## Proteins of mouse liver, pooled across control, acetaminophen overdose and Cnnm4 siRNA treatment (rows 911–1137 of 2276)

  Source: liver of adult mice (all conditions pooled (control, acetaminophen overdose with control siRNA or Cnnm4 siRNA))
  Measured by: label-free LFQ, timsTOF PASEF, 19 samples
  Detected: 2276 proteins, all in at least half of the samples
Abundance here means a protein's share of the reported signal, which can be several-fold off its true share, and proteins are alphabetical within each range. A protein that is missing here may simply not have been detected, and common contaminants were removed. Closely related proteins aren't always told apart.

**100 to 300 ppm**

| gene name | accession | protein name |
| --- | --- | --- |
| A1cf | Q5YD48 | APOBEC1 complementation factor |
| Abcg2 | Q7TMS5 | Broad substrate specificity ATP-binding cassette transporter ABCG2 |
| Acad10 | Q8K370 | Acyl-CoA dehydrogenase family member 10 |
| Acsm3 | Q3UNX5 | Acyl-coenzyme A synthetase ACSM3, mitochondrial |
| Alcam | Q61490 | CD166 antigen |
| Ank1 | Q02357 | Ankyrin-1 |
| Anxa7 | Q07076 | Annexin A7 |
| Ap2a1 | P17426 | AP-2 complex subunit alpha-1 |
| Ap2b1 | Q9DBG3 | AP-2 complex subunit beta |
| Apoa2 | P09813 | Apolipoprotein A-II |
| Apoh | Q01339 | Beta-2-glycoprotein 1 |
| Aprt | P08030 | Adenine phosphoribosyltransferase |
| Arhgdib | Q61599 | Rho GDP-dissociation inhibitor 2 |
| Arpc1a | Q9R0Q6 | Actin-related protein 2/3 complex subunit 1A |
| Atp1b3 | P97370 | Sodium/potassium-transporting ATPase subunit beta-3 |
| Atp2a2 | O55143 | Sarcoplasmic/endoplasmic reticulum calcium ATPase 2 |
| Atp5pf | P97450 | ATP synthase peripheral stalk subunit F6, mitochondrial |
| Bax | Q07813 | Apoptosis regulator BAX |
| Bbox1 | Q924Y0 | Gamma-butyrobetaine dioxygenase |
| Blmh | Q8R016 | Bleomycin hydrolase |
| Bpgm | P15327 | Bisphosphoglycerate mutase |
| C4bpa | P08607 | C4b-binding protein |
| Cacybp | Q9CXW3 | Calcyclin-binding protein |
| Cand1 | Q6ZQ38 | Cullin-associated NEDD8-dissociated protein 1 |
| Capn2 | O08529 | Calpain-2 catalytic subunit |
| Caprin1 | Q60865 | Caprin-1 |
| Capza1 | P47753 | F-actin-capping protein subunit alpha-1 |
| Ccdc47 | Q9D024 | PAT complex subunit CCDC47 |
| Cenpv | Q9CXS4 | Centromere protein V |
| Cers2 | Q924Z4 | Ceramide synthase 2 |
| Cfap54 | Q8C6S9 | Cilia- and flagella-associated protein 54 |
| Cfi | Q61129 | Complement factor I |
| Clic1 | Q9Z1Q5 | Chloride intracellular channel protein 1 |
| Clic4 | Q9QYB1 | Chloride intracellular channel protein 4 |
| Clpp | O88696 | ATP-dependent Clp protease proteolytic subunit, mitochondrial |
| Col4a1 | P02463 | Collagen alpha-1(IV) chain |
| Col6a2 | Q02788 | Collagen alpha-2(VI) chain |
| Copg1 | Q9QZE5 | Coatomer subunit gamma-1 |
| Coq8a | Q60936 | Atypical kinase COQ8A, mitochondrial |
| Cpne3 | Q8BT60 | Copine-3 |
| Crot | Q9DC50 | Peroxisomal carnitine O-octanoyltransferase |
| Cryz | P47199 | Quinone oxidoreductase |
| Cse1l | Q9ERK4 | Exportin-2 |
| Ctnna1 | P26231 | Catenin alpha-1 |
| Ctnnd1 | P30999 | Catenin delta-1 |
| Ctsa | P16675 | Lysosomal protective protein |
| Cyp2c23 | E9Q5K4 | Cytochrome P450 2C44 |
| Cyp2c40 | P56657 | Cytochrome P450 2C40 |
| Cyp2c70 | Q91W64 | Cytochrome P450 2C70 |
| Cyp2j5 | O54749 | Cytochrome P450 2J5 |
| Cyp8b1 | O88962 | 7-alpha-hydroxycholest-4-en-3-one 12-alpha-hydroxylase |
| Ddi2 | A2ADY9 | Protein DDI1 homolog 2 |
| Dek | Q7TNV0 | Protein DEK |
| Dhfr | P00375 | Dihydrofolate reductase |
| Dnm1l | Q8K1M6 | Dynamin-1-like protein |
| Dpysl2 | O08553 | Dihydropyrimidinase-related protein 2 |
| Dynll2 | Q9D0M5 | Dynein light chain 2, cytoplasmic |
| Eif3f | Q9DCH4 | Eukaryotic translation initiation factor 3 subunit F |
| Eif3l | Q8QZY1 | Eukaryotic translation initiation factor 3 subunit L |
| Eif4g1 | Q6NZJ6 | Eukaryotic translation initiation factor 4 gamma 1 |
| Eif5b | Q05D44 | Eukaryotic translation initiation factor 5B |
| Eif6 | O55135 | Eukaryotic translation initiation factor 6 |
| Elovl2 | Q9JLJ4 | Very long chain fatty acid elongase 2 |
| Endog | O08600 | Endonuclease G, mitochondrial |
| Entpd5 | Q9WUZ9 | Ectonucleoside triphosphate diphosphohydrolase 5 |
| Erh | P84089 | Enhancer of rudimentary homolog |
| Ethe1 | Q9DCM0 | Persulfide dioxygenase ETHE1, mitochondrial |
| Fads2 | Q9Z0R9 | Acyl-CoA 6-desaturase |
| Fbl | P35550 | rRNA 2'-O-methyltransferase fibrillarin |
| Fermt2 | Q8CIB5 | Fermitin family homolog 2 |
| Fggy | A2AJL3 | FGGY carbohydrate kinase domain-containing protein |
| Fkbp4 | P30416 | Peptidyl-prolyl cis-trans isomerase FKBP4 |
| Fmo1 | P50285 | Flavin-containing monooxygenase 1 |
| G6pc1 | P35576 | Glucose-6-phosphatase catalytic subunit 1 |
| Gale | Q8R059 | UDP-glucose 4-epimerase |
| Gdi1 | P50396 | Rab GDP dissociation inhibitor alpha |
| Get3 | O54984 | ATPase GET3 |
| Gimap4 | Q99JY3 | GTPase IMAP family member 4 |
| Gmppa | Q922H4 | Mannose-1-phosphate guanylyltransferase regulatory subunit alpha |
| Gnai2 | P08752 | Guanine nucleotide-binding protein G(i) subunit alpha-2 |
| Gnpnat1 | Q9JK38 | Glucosamine 6-phosphate N-acetyltransferase |
| Gorasp2 | Q99JX3 | Golgi reassembly-stacking protein 2 |
| Gpx3 | P46412 | Glutathione peroxidase 3 |
| Gsdmd | Q9D8T2 | Gasdermin-D |
| Gss | P51855 | Glutathione synthetase |
| Gusb | P12265 | Beta-glucuronidase |
| H1-4 | P43274 | Histone H1.4 |
| Hdhd5 | Q91WM2 | Haloacid dehalogenase-like hydrolase domain-containing 5 |
| Hmgcs1 | Q8JZK9 | Hydroxymethylglutaryl-CoA synthase, cytoplasmic |
| Hnrnpa0 | Q9CX86 | Heterogeneous nuclear ribonucleoprotein A0 |
| Hnrnpd | Q60668 | Heterogeneous nuclear ribonucleoprotein D0 |
| Hnrnpul2 | Q00PI9 | Heterogeneous nuclear ribonucleoprotein U-like protein 2 |
| Hsd17b12 | O70503 | Very-long-chain 3-oxoacyl-CoA reductase |
| Hspa1b | P17879 | Heat shock 70 kDa protein 1B |
| Iars1 | Q8BU30 | Isoleucine--tRNA ligase, cytoplasmic |
| Iba57 | Q8CAK1 | Iron-sulfur cluster assembly factor IBA57, mitochondrial |
| Isoc1 | Q91V64 | Isochorismatase domain-containing protein 1 |
| Itgb1 | P09055 | Integrin beta-1 |
| Itih1 | Q61702 | Inter-alpha-trypsin inhibitor heavy chain H1 |
| Itih2 | Q61703 | Inter-alpha-trypsin inhibitor heavy chain H2 |
| Kmo | Q91WN4 | Kynurenine 3-monooxygenase |
| L2hgdh | Q91YP0 | L-2-hydroxyglutarate dehydrogenase, mitochondrial |
| Lgals3bp | Q07797 | Galectin-3-binding protein |
| Lgmn | O89017 | Legumain |
| Lmf2 | Q8C3X8 | Lipase maturation factor 2 |
| Lmnb2 | P21619 | Lamin-B2 |
| Lrrc47 | Q505F5 | Leucine-rich repeat-containing protein 47 |
| Lypla1 | P97823 | Acyl-protein thioesterase 1 |
| M6pr | P24668 | Cation-dependent mannose-6-phosphate receptor |
| Man2a1 | P27046 | Alpha-mannosidase 2 |
| Mcfd2 | Q8K5B2 | Multiple coagulation factor deficiency protein 2 homolog |
| Mlycd | Q99J39 | Malonyl-CoA decarboxylase, mitochondrial |
| Myo1b | P46735 | Unconventional myosin-Ib |
| Naga | Q9QWR8 | Alpha-N-acetylgalactosaminidase |
| Nap1l1 | P28656 | Nucleosome assembly protein 1-like 1 |
| Nap1l4 | Q78ZA7 | Nucleosome assembly protein 1-like 4 |
| Napg | Q9CWZ7 | Gamma-soluble NSF attachment protein |
| Ndufa11 | Q9D8B4 | NADH dehydrogenase [ubiquinone] 1 alpha subcomplex subunit 11 |
| Ndufa5 | Q9CPP6 | NADH dehydrogenase [ubiquinone] 1 alpha subcomplex subunit 5 |
| Ndufa8 | Q9DCJ5 | NADH dehydrogenase [ubiquinone] 1 alpha subcomplex subunit 8 |
| Ndufb5 | Q9CQH3 | NADH dehydrogenase [ubiquinone] 1 beta subcomplex subunit 5, mitochondrial |
| Ndufc2 | Q9CQ54 | NADH dehydrogenase [ubiquinone] 1 subunit C2 |
| Ngp | O08692 | Neutrophilic granule protein |
| Nit1 | Q8VDK1 | Deaminated glutathione amidase |
| Npepl1 | Q6NSR8 | Probable aminopeptidase NPEPL1 |
| Npm1 | Q61937 | Nucleophosmin |
| Nsfl1c | Q9CZ44 | NSFL1 cofactor p47 |
| Nudt19 | P11930 | Acyl-coenzyme A diphosphatase NUDT19 |
| Ola1 | Q9CZ30 | Obg-like ATPase 1 |
| Pacsin2 | Q9WVE8 | Protein kinase C and casein kinase substrate in neurons protein 2 |
| Pbld2 | Q9CXN7 | Phenazine biosynthesis-like domain-containing protein 2 |
| Pcbd1 | P61458 | Pterin-4-alpha-carbinolamine dehydratase |
| Pdhx | Q8BKZ9 | Pyruvate dehydrogenase protein X component, mitochondrial |
| Pdxk | Q8K183 | Pyridoxal kinase |
| Pebp1 | P70296 | Phosphatidylethanolamine-binding protein 1 |
| Pgls | Q9CQ60 | 6-phosphogluconolactonase |
| Pgm3 | Q9CYR6 | Phosphoacetylglucosamine mutase |
| Phyh | O35386 | Phytanoyl-CoA dioxygenase, peroxisomal |
| Plbd1 | Q8VCI0 | Phospholipase B-like 1 |
| Plin2 | P43883 | Perilipin-2 |
| Ppa2 | Q91VM9 | Inorganic pyrophosphatase 2, mitochondrial |
| Ppm1g | Q61074 | Protein phosphatase 1G |
| Ppp1r7 | Q3UM45 | Protein phosphatase 1 regulatory subunit 7 |
| Ppt1 | O88531 | Palmitoyl-protein thioesterase 1 |
| Prkar1a | Q9DBC7 | cAMP-dependent protein kinase type I-alpha regulatory subunit |
| Prkar2a | P12367 | cAMP-dependent protein kinase type II-alpha regulatory subunit |
| Prodh2 | Q8VCZ9 | Hydroxyproline dehydrogenase |
| Prpsap1 | Q9D0M1 | Phosphoribosyl pyrophosphate synthase-associated protein 1 |
| Psmb7 | P70195 | Proteasome subunit beta type-7 |
| Psmc2 | P46471 | 26S proteasome regulatory subunit 7 |
| Psmc5 | P62196 | 26S proteasome regulatory subunit 8 |
| Psmd1 | Q3TXS7 | 26S proteasome non-ATPase regulatory subunit 1 |
| Psmd12 | Q9D8W5 | 26S proteasome non-ATPase regulatory subunit 12 |
| Psmd14 | O35593 | 26S proteasome non-ATPase regulatory subunit 14 |
| Psmd2 | Q8VDM4 | 26S proteasome non-ATPase regulatory subunit 2 |
| Psmd3 | P14685 | 26S proteasome non-ATPase regulatory subunit 3 |
| Psmd4 | O35226 | 26S proteasome non-ATPase regulatory subunit 4 |
| Psme2 | P97372 | Proteasome activator complex subunit 2 |
| Ptges2 | Q8BWM0 | Prostaglandin E synthase 2 |
| Ptrh2 | Q8R2Y8 | Peptidyl-tRNA hydrolase 2, mitochondrial |
| Qars1 | Q8BML9 | Glutamine--tRNA ligase |
| Rab11b/Rab11a | P46638 | Ras-related protein Rab-11B |
| Rab1b | Q9D1G1 | Ras-related protein Rab-1B |
| Rap1b | Q99JI6 | Ras-related protein Rap-1b |
| Rars1 | Q9D0I9 | Arginine--tRNA ligase, cytoplasmic |
| Rbp4 | Q00724 | Retinol-binding protein 4 |
| Rigi | Q6Q899 | Antiviral innate immune response receptor RIG-I |
| Rpl18 | P35980 | Large ribosomal subunit protein eL18 |
| Rpl19 | P84099 | Large ribosomal subunit protein eL19 |
| Rpl27a | P14115 | Large ribosomal subunit protein uL15 |
| Rplp1 | P47955 | Large ribosomal subunit protein P1 |
| Rps25 | P62852 | Small ribosomal subunit protein eS25 |
| S100a11 | P50543 | Protein S100-A11 |
| Sars1 | P26638 | Serine--tRNA ligase, cytoplasmic |
| Sbds | P70122 | Ribosome maturation protein SBDS |
| Scamp1 | Q8K021 | Secretory carrier-associated membrane protein 1 |
| Scarb2 | O35114 | Lysosome membrane protein 2 |
| Scfd1 | Q8BRF7 | Sec1 family domain-containing protein 1 |
| Scly | Q9JLI6 | Selenocysteine lyase |
| Scpep1 | Q920A5 | Retinoid-inducible serine carboxypeptidase |
| Sec23b | Q9D662 | Protein transport protein Sec23B |
| Sec63 | Q8VHE0 | Translocation protein SEC63 homolog |
| Septin2 | P42208 | Septin-2 |
| Serpinb6 | Q60854 | Serpin B6 |
| Serping1 | P97290 | Plasma protease C1 inhibitor |
| Serpinh1 | P19324 | Serpin H1 |
| Sf3a1 | Q8K4Z5 | Splicing factor 3A subunit 1 |
| Sfpq | Q8VIJ6 | Splicing factor, proline- and glutamine-rich |
| Sfxn2 | Q925N2 | Sideroflexin-2 |
| Skic8 | Q9ERF3 | Superkiller complex protein 8 |
| Slc16a1 | P53986 | Monocarboxylate transporter 1 |
| Slc22a1 | O08966 | Solute carrier family 22 member 1 |
| Slc25a12 | Q8BH59 | Electrogenic aspartate/glutamate antiporter SLC25A12, mitochondrial |
| Slc2a2 | P14246 | Solute carrier family 2, facilitated glucose transporter member 2 |
| Slc39a14 | Q75N73 | Metal cation symporter ZIP14 |
| Slco1a1 | Q9QXZ6 | Solute carrier organic anion transporter family member 1A1 |
| Spta1 | P08032 | Spectrin alpha chain, erythrocytic 1 |
| Sptb | P15508 | Spectrin beta chain, erythrocytic |
| Srprb | P47758 | Signal recognition particle receptor subunit beta |
| Ssb | P32067 | Lupus La protein homolog |
| St13 | Q99L47 | Hsc70-interacting protein |
| Stat1 | P42225 | Signal transducer and activator of transcription 1 |
| Stat3 | P42227 | Signal transducer and activator of transcription 3 |
| Stoml2 | Q99JB2 | Stomatin-like protein 2, mitochondrial |
| Sugct | Q7TNE1 | Succinyl-CoA:glutarate CoA-transferase |
| Syap1 | Q9D5V6 | Synapse-associated protein 1 |
| Tat | Q8QZR1 | Tyrosine aminotransferase |
| Thrap3 | Q569Z6 | Thyroid hormone receptor-associated protein 3 |
| Tmed2 | Q9R0Q3 | Transmembrane emp24 domain-containing protein 2 |
| Tmem205 | Q91XE8 | Transmembrane protein 205 |
| Tomm22 | Q9CPQ3 | Mitochondrial import receptor subunit TOM22 homolog |
| Tomm70 | Q9CZW5 | Mitochondrial import receptor subunit TOM70 |
| Tor1aip2 | Q8BYU6 | Torsin-1A-interacting protein 2 |
| Tpm3 | P21107 | Tropomyosin alpha-3 chain |
| Tpp2 | Q64514 | Tripeptidyl-peptidase 2 |
| Tsfm | Q9CZR8 | Elongation factor Ts, mitochondrial |
| Twf1 | Q91YR1 | Twinfilin-1 |
| Uba6 | Q8C7R4 | Ubiquitin-like modifier-activating enzyme 6 |
| Ube2n | P61089 | Ubiquitin-conjugating enzyme E2 N |
| Ubqln1 | Q8R317 | Ubiquilin-1 |
| Upf1 | Q9EPU0 | Regulator of nonsense transcripts 1 |
| Usp10 | P52479 | Ubiquitin carboxyl-terminal hydrolase 10 |
| Vapb | Q9QY76 | Vesicle-associated membrane protein-associated protein B |
| Vps25 | Q9CQ80 | Vacuolar protein-sorting-associated protein 25 |
| Vwa8 | Q8CC88 | von Willebrand factor A domain-containing protein 8 |
| Yars1 | Q91WQ3 | Tyrosine--tRNA ligase, cytoplasmic |
| Ywhaq | P68254 | 14-3-3 protein theta |